Caenorhabditis elegans chp-1, Cysteine and histidine-rich domain-containing protein 1

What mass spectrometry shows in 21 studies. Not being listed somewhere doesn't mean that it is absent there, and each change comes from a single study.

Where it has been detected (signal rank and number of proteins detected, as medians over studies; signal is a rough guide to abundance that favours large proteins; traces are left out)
whole animal — no. 1100 of 5000 (3 studies, 660 to 1900)
embryo — no. 760 of 1900 (1 study)
L4 larva — no. 2300 of 6000 (1 study)
whole body — no. 2200 of 5200 (6 studies, 1500 to 3300)
whole organism — no. 2000 of 4100 (6 studies, 1100 to 3500)
gonad — no. 1600 of 2500 (1 study)
gravid adult — no. 2200 of 3400 (1 study)
young adult — no. 2700 of 5200 (2 studies, 2000 to 3500)

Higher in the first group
added Sip1 vs no added chaperone, in insoluble fraction of lysate from non-synchronized hsp-17 deletion Caenorhabditis elegans heated at 37 °C: 2× (n=4)

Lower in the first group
day 15 vs day 1 of adulthood, wild type, in whole adult C. elegans worms: 1.8× (n=4)

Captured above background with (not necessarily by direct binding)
Sip1 pull-down vs pre-immune serum control, at 37 °C, in antiserum co-immunoprecipitations from lysate of mixed-stage Caenorhabditis elegans worms: quantified only in Sip1 37 °C (n=3)
Hsp16.2 pull-down vs pre-immune serum control, at 37 °C, in antiserum co-immunoprecipitations from lysate of mixed-stage Caenorhabditis elegans worms: quantified only in Hsp16.2 37 °C (n=3)

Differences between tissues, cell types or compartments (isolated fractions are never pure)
gonad vs intestine, tissue pooled from five worms, in Caenorhabditis elegans: 3.2× higher (n=4)